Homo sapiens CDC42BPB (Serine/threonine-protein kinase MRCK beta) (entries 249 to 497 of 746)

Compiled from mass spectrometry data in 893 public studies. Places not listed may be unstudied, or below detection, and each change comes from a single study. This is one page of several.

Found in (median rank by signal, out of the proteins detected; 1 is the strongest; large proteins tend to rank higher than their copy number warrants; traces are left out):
- PC-3 and PC-3M cells | #1300 of 2600 (1 study)
- medulloblastoma tumor | #2300 of 8300 (1 study)
- skin fibroblasts | #1600 of 4100 (9 studies, middle half 1400 to 2000)
- cultured adipocytes | #2000 of 6000 (1 study)
- PSN1 cells | #2400 of 8900 (1 study)
- Ishikawa cells | #1900 of 5400 (2 studies, 1000 to 2700)
- cardiac endothelial cells | #2300 of 8400 (1 study)
- occipital artery | #1700 of 4200 (1 study)
- coronary artery smooth muscle cells | #1500 of 3600 (2 studies, 1400 to 1700)
- astrocytes | #1800 of 4800 (2 studies, 790 to 2800)
- VCaP cells | #2000 of 6300 (2 studies, 1500 to 2600)
- lung endothelial cells | #2400 of 8500 (1 study)
- iPSC-derived dopaminergic neurons | #2400 of 8800 (1 study)
- substantia nigra | #1800 of 5000 (2 studies, 1200 to 2500)
- blood outgrowth endothelial cells | #2400 of 8300 (1 study)
- dorsolateral prefrontal cortex | #1400 of 2800 (1 study)
- bladder cancer cell lines | #1800 of 4900 (1 study)
- trophectoderm stem cells | #1400 of 3000 (1 study)
- colon organoids | #1500 of 3300 (3 studies, 650 to 2600)
- adrenal medulla | #1300 of 2400 (1 study)
- nasal epithelium ALI culture (Homo sapiens with Severe acute respiratory syndrome coronavirus 2) | #1700 of 4300 (1 study)
- ovarian tumor | #2200 of 7300 (3 studies, 2000 to 3600)
- EGI-1 cells | #2000 of 5800 (1 study)
- EA.hy926 cells | #2300 of 7900 (2 studies, 2100 to 2600)
- thoracic aorta | #2200 of 6800 (1 study)
- nasal epithelium ALI culture | #1700 of 4300 (1 study)
- visceral adipose tissue | #1300 of 2400 (2 studies)
- SK-N-SH cells (Homo sapiens with Severe acute respiratory syndrome coronavirus 2) | #1800 of 4600 (1 study)
- liver endothelial cells | #2400 of 8400 (1 study)
- soleus muscle | #2000 of 5800 (1 study)
- iPSC-derived microglia | #2200 of 6700 (2 studies, 1400 to 3000)
- glioblastoma cells | #2200 of 6800 (4 studies, 1700 to 3000)
- SK-BR-3 cells | #2000 of 5700 (2 studies, 1100 to 3000)
- myocardium | #2100 of 6000 (1 study)
- MCF10A cells | #2200 of 6800 (6 studies, 840 to 3100)
- glioma stem cells | #2500 of 8500 (2 studies, 1600 to 3400)
- olfactory bulb | #1500 of 3000 (2 studies, 1200 to 1800)
- prostate cancer organoids | #2300 of 7100 (1 study)
- colon mucosa | #1900 of 4600 (2 studies, 1700 to 2000)
- HCA2 fibroblasts | #1200 of 2000 (1 study)
- kidney endothelial cells | #2500 of 8500 (1 study)
- SK-N-BE(2) cells (Homo sapiens with Human alphaherpesvirus 3) | #2100 of 5600 (1 study)
- pancreas | #2200 of 6200 (3 studies, 1700 to 2800)
- U-87 MG cells | #2500 of 7900 (2 studies, 1800 to 3100)
- head and neck squamous cell carcinoma tumor | #2700 of 9200 (1 study)
- temporal artery | #1800 of 4200 (1 study)
- SUM159PT cells | #2200 of 6000 (4 studies, 740 to 3200)
- OKF6/TERT1 cells | #1800 of 4100 (1 study)
- KM12C cells | #2300 of 6800 (1 study)
- KM12SM cells | #2300 of 6700 (1 study)
- kidney tubules | #2000 of 5000 (1 study)
- epithelium overlying fibroblastic foci | #1400 of 2500 (1 study)
- melanoma | #2400 of 7400 (2 studies, 1900 to 2900)
- H9 embryonic stem cells | #1900 of 4600 (1 study)
- HT-1080 cells | #2300 of 6600 (4 studies, 1100 to 3200)
- kidney | #1800 of 4200 (4 studies, 1100 to 3000)
- NCI-H929 cells | #2600 of 8500 (1 study)
- ERα-CALUX cells | #1900 of 4700 (1 study)
- WM239A cells | #2400 of 7200 (1 study)
- adrenal gland | #2300 of 6300 (3 studies, 2100 to 2400)
- LS174T cells | #2000 of 4700 (2 studies, 1800 to 2100)
- gastric cancer cell lines | #2500 of 7500 (1 study)
- KBM-7 cells | #2500 of 7500 (1 study)
- Huh7 cells (Homo sapiens with SARS coronavirus) | #2300 of 6500 (1 study)
- OECM-1 cells | #2300 of 6700 (1 study)
- induced pluripotent stem cells | #2500 of 7700 (15 studies, middle half 2000 to 3500)
- Calu-3 cells (Homo sapiens with Severe acute respiratory syndrome coronavirus 2) | #2500 of 7400 (3 studies, 480 to 3400)
- ABC-1 cells | #1700 of 3300 (1 study)
- SCC13 cells | #1900 of 4400 (1 study)
- SaOS-2 cells | #2100 of 5400 (2 studies, 1800 to 2500)
- SNU-423 cells | #2300 of 6600 (1 study)
- brain endothelial cells | #2700 of 8500 (1 study)
- K029A cells | #2400 of 6600 (1 study)
- HCT116 cells | #2200 of 5900 (26 studies, middle half 1700 to 2800)
- BT40 cells | #2000 of 4600 (1 study)
- left atrium | #2100 of 5300 (1 study)
- U2OS cells | #2400 of 6700 (12 studies, middle half 1900 to 3200)
- colon goblet cells | #2400 of 6800 (1 study)
- MIA PaCa-2 cells | #2300 of 6100 (8 studies, middle half 1600 to 3100)
- LM3 cells | #2100 of 5300 (1 study)
- middle temporal gyrus | #1700 of 3200 (1 study)
- lung | #2100 of 5300 (6 studies, 1800 to 3500)
- dental pulp stem cells | #1900 of 4400 (1 study)
- paraganglioma | #1700 of 3500 (1 study)
- Caco-2 cells | #2300 of 6000 (4 studies, 510 to 3200)
- skin organoid epidermis | #2500 of 7100 (1 study)
- cartilage chondrocytes | #1600 of 3100 (1 study)
- cholangiocytes | #2600 of 7500 (1 study)
- liver | #2100 of 4900 (14 studies, middle half 1700 to 2700)
- HMC3 cells | #2700 of 8100 (2 studies, 2600 to 2700)
- CFPAC-1 cells | #1400 of 2300 (1 study)
- neural stem cell spheroids | #1500 of 2600 (1 study)
- JHOC-5 cells | #2500 of 6900 (2 studies, 1300 to 3600)
- KYSE-270 cells | #2700 of 8300 (1 study)
- pancreatic ductal adenocarcinoma xenograft (Homo sapiens with Mus musculus) | #1600 of 2800 (1 study)
- iPS cells | #2500 of 7100 (2 studies, 1700 to 3400)
- colorectal tumor | #2400 of 6100 (3 studies, 2100 to 3100)
- HUVEC-CS cells | #2300 of 5900 (1 study)
- podocytes | #1600 of 2700 (2 studies, 1500 to 1600)
- cardiac fibroblasts | #1700 of 3200 (2 studies, 1400 to 2000)
- breast tumor | #2100 of 4700 (4 studies, 1900 to 3000)
- CHP-212 cells | #1300 of 1900 (1 study)
- pheochromocytoma cells | #1900 of 3600 (1 study)
- blood | #1800 of 3400 (1 study)
- ReN-derived astrocytes | #1500 of 2300 (1 study)
- placental villi | #1800 of 3200 (1 study)
- bronchoalveolar lavage fluid | #2100 of 4600 (1 study)
- limbal epithelial stem cells | #2000 of 4100 (1 study)
- placental villi (Homo sapiens with Zika virus) | #1800 of 3200 (1 study)
- subcutaneous adipose tissue | #2000 of 3900 (3 studies, 1200 to 3200)
- trophoblast stem cells | #2300 of 5200 (2 studies, 1200 to 3300)
- sensorimotor cortex | #1800 of 3200 (1 study)
- 143B cells | #2100 of 4500 (1 study)
- N/TERT keratinocytes | #2100 of 4700 (1 study)
- dentate gyrus | #2200 of 4900 (1 study)
- glomerulus | #1700 of 2900 (2 studies, 840 to 2600)
- iPSC-derived macrophages | #2300 of 5300 (3 studies, 1900 to 3400)
- cultured cancer cells | #2900 of 8300 (1 study)
- RERF-LC-KJ cells | #1800 of 3300 (1 study)
- intestinal organoid monolayers (Homo sapiens with microbial community) | #2500 of 6300 (1 study)
- cerebellum | #1900 of 3800 (3 studies, 1900 to 2400)
- BT-474 cells | #2400 of 5800 (4 studies, 750 to 3000)
- bone marrow mesenchymal progenitor cells | #1900 of 3500 (1 study)
- heart left ventricle | #2600 of 6800 (2 studies, 1800 to 3400)
- aortic smooth muscle cells | #2300 of 5300 (1 study)
- 22Rv1 cells | #2500 of 6000 (4 studies, 1900 to 4000)
- neural stem cells | #2900 of 8400 (2 studies, 2500 to 3300)
- PC-3 cells | #2400 of 5800 (10 studies, middle half 2200 to 2700)
- BJ-5ta cells | #2600 of 6400 (1 study)
- KGN cells | #2100 of 4100 (3 studies, 1200 to 2400)
- skin | #2000 of 3700 (7 studies, 900 to 3400)
- C-28/I2 cells | #2000 of 3800 (1 study)
- spleen | #1900 of 3200 (1 study)
- transplanted colon organoids | #2200 of 4700 (1 study)
- adipose-derived stem cells | #1800 of 3100 (1 study)
- H1299 cells | #2800 of 7300 (3 studies, 2200 to 3700)
- cervical squamous cell carcinoma cells | #2600 of 6300 (1 study)
- coronary artery endothelial cells | #2000 of 3900 (4 studies, 1100 to 2700)
- choroid plexus organoids | #2600 of 6300 (1 study)
- differentiated neural progenitor cells | #2500 of 5900 (1 study)
- SNU-387 cells | #2600 of 6300 (2 studies, 1400 to 3800)
- monocyte-derived mature dendritic cells | #2000 of 3900 (1 study)
- small airway | #1700 of 2600 (1 study)
- peripheral blood mononuclear cells | #2600 of 6300 (3 studies, 680 to 3800)
- SUIT-2 cells | #1600 of 2500 (1 study)
- frontal cortex | #2000 of 3700 (3 studies, 560 to 3200)
- Ewing sarcoma xenograft tumors (Homo sapiens with Mus musculus) | #2500 of 5600 (1 study)
- thyroid gland | #2100 of 4100 (2 studies, 1800 to 2500)
- A549-ACE2 cells (Homo sapiens with Severe acute respiratory syndrome-related coronavirus) | #2500 of 5700 (1 study)
- stratum corneum | #2000 of 3500 (1 study)
- pancreatic islets | #2300 of 4700 (3 studies, 1000 to 2300)
- tumor pericytes | #2500 of 5600 (1 study)
- HT-29 cells | #3000 of 8300 (4 studies, 1500 to 4900)
- colon | #2200 of 4400 (6 studies, 1200 to 3100)
- lung adenocarcinoma cells | #2800 of 7100 (2 studies, 2500 to 3200)
- ileum | #2000 of 3500 (1 study)
- RKO cells | #2800 of 7000 (5 studies, 1300 to 3500)
- monocyte-derived macrophages | #2600 of 5800 (4 studies, 2100 to 4200)
- NCI-H2030 cells | #2500 of 5600 (2 studies, 2400 to 2600)
- HEK293 cells | #2900 of 7100 (28 studies, middle half 2000 to 3600)
- Hep3B2.1-7 cells | #2800 of 6600 (1 study)
- Huh7 cells (Homo sapiens with MERS coronavirus) | #2800 of 6900 (1 study)
- differentiated neurons | #1900 of 3200 (1 study)
- granulosa cells | #2300 of 4600 (3 studies, 1500 to 3100)
- HCT-15 cells | #2500 of 5400 (1 study)
- AML cells | #2800 of 6600 (1 study)
- NT2 cells | #2700 of 6100 (2 studies, 1400 to 4000)
- A549-ACE2 cells (Homo sapiens with Severe acute respiratory syndrome coronavirus 2) | #2600 of 5700 (3 studies, 780 to 3500)
- SW620 cells | #2800 of 6700 (4 studies, 1500 to 3400)
- neurons | #2600 of 5800 (1 study)
- LNCaP cells | #2700 of 6300 (5 studies, 1500 to 4100)
- OVCAR-8 cells | #2700 of 6000 (1 study)
- WaGa cells (Homo sapiens with Merkel cell polyomavirus) | #2200 of 4200 (1 study)
- DLD-1 cells | #2300 of 4200 (8 studies, middle half 1800 to 2400)
- LX-2 cells | #3000 of 7300 (2 studies, 2900 to 3100)
- SK-N-BE(2) cells | #2900 of 6600 (2 studies, 2000 to 3700)
- SW1463 cells | #3300 of 8600 (1 study)
- temporal lobe | #2200 of 3800 (1 study)
- lung tumor | #2400 of 4700 (5 studies, 1600 to 4200)
- EBC-1 cells | #3000 of 7100 (1 study)
- trophectoderm-like cells | #3300 of 8600 (1 study)
- Calu-3 cells | #3100 of 7400 (2 studies, 2800 to 3300)
- motor cortex | #2000 of 3000 (1 study)
- neuroepithelial stem cells | #2000 of 3200 (1 study)
- brown adipocytes | #2000 of 3100 (1 study)
- NCI-H1975 cells | #2700 of 5500 (2 studies, 1700 to 3700)
- oral squamous cell carcinoma | #2400 of 4600 (1 study)
- ACHN cells | #2100 of 3400 (1 study)
- double-positive cells | #2800 of 5800 (1 study)
- NBL-S cells | #2300 of 3900 (1 study)
- skull | #2600 of 5100 (1 study)
- epidermis of skin equivalent | #2200 of 3700 (1 study)
- macrophages | #2300 of 3900 (1 study)
- bile duct | #2500 of 4600 (1 study)
- BE(2)-C cells | #3200 of 7400 (1 study)
- OVCAR-3 cells | #3400 of 8700 (2 studies, 2500 to 4400)
- HSMM-C3 cells | #2400 of 4100 (1 study)
- breast | #3000 of 6600 (2 studies, 2300 to 3700)
- patient-derived tumoroids | #3000 of 6600 (1 study)
- left ventricle | #2800 of 5600 (4 studies, 2300 to 3700)
- SW480 cells | #3200 of 7400 (6 studies, 1700 to 3700)
- A2780 cells | #3200 of 7300 (3 studies, 1500 to 4300)
- telencephalic organoids | #2900 of 5900 (1 study)
- liver metastasis | #3200 of 7000 (1 study)
- UM-UC-3 cells | #2700 of 5200 (1 study)
- neural progenitor cells | #3200 of 7300 (3 studies, 3100 to 4400)
- myotubes | #2200 of 3500 (2 studies, 1400 to 3100)
- NCI-H660 cells | #3700 of 9500 (1 study)
- 3D bone model | #2200 of 3300 (1 study)
- PANC-1 cells | #3400 of 7800 (3 studies, 2600 to 3700)
- parietal cortex | #2300 of 3700 (1 study)
- hepatocyte spheroids | #2200 of 3200 (3 studies, 2100 to 2300)
- neuroblastoma cells | #2400 of 3800 (1 study)
- HEK293T cells | #3100 of 6300 (23 studies, middle half 2300 to 3700)
- AML blasts | #2700 of 5000 (1 study)
- Purkinje cells | #2300 of 3400 (1 study)
- Caco-2 cells (Homo sapiens with Severe acute respiratory syndrome coronavirus 2) | #2800 of 5200 (3 studies, 1100 to 2900)
- H441 cells | #3400 of 7700 (2 studies, 3200 to 3600)
- carotid atherosclerotic plaque | #2600 of 4400 (1 study)
- RH36 cells | #2500 of 4300 (1 study)
- RCC4 cells | #3100 of 6300 (1 study)
- T-REx-293 cells | #3300 of 7100 (2 studies, 2200 to 4400)
- K562 cells | #3300 of 6900 (10 studies, middle half 2200 to 4000)
- high-grade glioma | #2700 of 4600 (1 study)
- LPS141 cells | #3200 of 6600 (1 study)
- PeTa cells | #2400 of 3700 (1 study)
- iPSC-derived midbrain dopaminergic neurons | #3300 of 6800 (2 studies, 2400 to 4100)
- monocyte-derived mature dendritic cells (Homo sapiens with Human alphaherpesvirus 1) | #2500 of 3900 (1 study)
- H4 cells | #2800 of 5100 (1 study)
- vertebra | #3000 of 5700 (1 study)
- jejunal enteroids | #3300 of 6700 (1 study)
- urothelial tumor cells | #2400 of 3700 (1 study)
- ChiPS4 cells | #2500 of 3900 (1 study)
- AC16 cells (Homo sapiens with Severe acute respiratory syndrome coronavirus 2) | #2700 of 4400 (1 study)
- NLF cells | #2400 of 3600 (1 study)
- HBEC3-KT cells | #2800 of 4600 (1 study)
- colorectal adenoma | #3200 of 6300 (2 studies, 3000 to 3500)
- kidney organoids | #2500 of 3800 (2 studies, 2400 to 2700)
- monocyte-derived mature dendritic cells (Homo sapiens with Human alphaherpesvirus 2) | #2500 of 3800 (1 study)
- THP-1 cells | #3200 of 6300 (4 studies, 2100 to 4200)
- mature monocyte-derived dendritic cells | #2500 of 3800 (1 study)
- HepG2 cells | #3500 of 7400 (14 studies, middle half 2600 to 4400)
- microglia | #3500 of 7200 (1 study)
- hESC-derived organoids | #3500 of 7200 (1 study)
- skin tumor | #3300 of 6500 (1 study)
- bone marrow plasma cells | #2600 of 3900 (1 study)
- A375 cells | #3300 of 6200 (9 studies, middle half 2600 to 3600)
- prostate cancer cells | #3800 of 8400 (2 studies, 3000 to 4600)
- exocrine pancreas | #3200 of 5800 (2 studies)